== lysC, Lysine-sensitive aspartokinase 3, Escherichia coli ==

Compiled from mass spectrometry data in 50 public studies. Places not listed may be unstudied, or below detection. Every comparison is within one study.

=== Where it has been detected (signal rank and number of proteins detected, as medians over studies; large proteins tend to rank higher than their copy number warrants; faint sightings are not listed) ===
• cultured cells [rank 750 of 1700 (45 studies, middle half 210 to 950)]

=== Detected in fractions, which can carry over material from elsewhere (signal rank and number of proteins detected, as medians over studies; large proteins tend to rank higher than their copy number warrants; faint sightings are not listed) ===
• cultured cells, protein aggregates [rank 240 of 2400 (1 study)]
• culture medium (Escherichia phage lambda with Escherichia coli) [rank 280 of 1500 (1 study)]
• cultured cells, soluble fraction [rank 410 of 2100 (1 study)]
• cultured cells, insoluble fraction [rank 560 of 2200 (1 study)]

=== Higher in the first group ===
• TMN vs water control, in biofilms of Escherichia coli strain Ec775: 2.1× (n=4)
• periplasmic hGH production (DsbA signal peptide) vs empty vector, in Escherichia coli W3110 Δrha cells carrying a rhamnose-inducible expression vector, grown in LB: 4× (n=3)
• hfq deletion vs wild type, in Escherichia coli K-12 MG1655 cells grown in Gutnick minimal medium and nitrogen-starved for 24 h: 1.9× (n=3)
• EPEC-1 TirAA infection (2 h) vs uninfected, in human SNU-C5 colorectal cancer cells: 22× (n=2)

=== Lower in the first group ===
• editing-deficient IleRS vs wild-type IleRS, both with clpB deletion and valine added, in Escherichia coli K-12 cells: 1.7× (n=4)
• editing-deficient IleRS vs wild-type IleRS, both with clpB deletion and norvaline added, in Escherichia coli K-12 cells: 3× (n=4)
• valine added vs no addition, editing-deficient IleRS with clpB deletion, in Escherichia coli K-12 cells: 1.8× (n=4)
• norvaline added vs no addition, editing-deficient IleRS with clpB deletion, in Escherichia coli K-12 cells: 3.1× (n=4); this study has 2 more such comparisons
• sdsR deletion vs wild type, in Escherichia coli K-12 MG1655 cells grown in Gutnick minimal medium and nitrogen-starved for 24 h: 2.1× (n=3)
• nitroxoline-resistant mutant M10 vs wild type, in Escherichia coli ATCC 25922 grown to early stationary phase in Mueller-Hinton broth: 1.8× (n=4)
• 0.95 mM glyphosate from start (chronic) vs vehicle control, in Escherichia coli K-12 MG1655 cultures in minimal medium: 2.2× (n=3)
• glucose plus casamino acids vs glucose only, wild type, in Escherichia coli BW25113 cells grown in M9 minimal medium: 100× (n=3)
• glucose plus casamino acids vs glucose only, argR deletion, in Escherichia coli BW25113 cells grown in M9 minimal medium: 140× (n=3)
• glucose plus casamino acids vs glucose only, strain LY177, in Escherichia coli cells grown in M9 minimal medium: 25× (n=3)

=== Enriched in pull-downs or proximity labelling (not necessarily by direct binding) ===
• His-tagged SecYEG pull-down vs untagged SecYEG control, without cross-linking, in TALON pull-downs of membrane extracts from Escherichia coli BL21 cells overexpressing SecYEG: 3.9× (n=4)